# Trypanosoma cruzi TCDM_01302 Uncharacterized protein

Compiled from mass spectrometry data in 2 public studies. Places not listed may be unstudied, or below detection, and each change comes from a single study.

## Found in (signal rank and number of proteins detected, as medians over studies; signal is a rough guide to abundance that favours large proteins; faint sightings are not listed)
* cultured cells (Trypanosoma cruzi with Rattus norvegicus)  rank 880 of 3100 (1 study)
* cultured cells  rank 1100 of 3400 (2 studies, 680 to 1500)

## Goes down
* Trypanosoma cruzi Sylvio X10 metacyclic trypomastigotes purified from culture vs Trypanosoma cruzi Sylvio X10 epimastigotes from axenic culture; metacyclic trypomastigotes vs epimastigotes: 1.7x (n=4)
* Trypanosoma cruzi Sylvio X10 cell culture-derived trypomastigotes from infected H9-C2 cardiomyocyte cultures vs Trypanosoma cruzi Sylvio X10 epimastigotes from axenic culture; cell-derived trypomastigotes vs epimastigotes: 2x (n=4)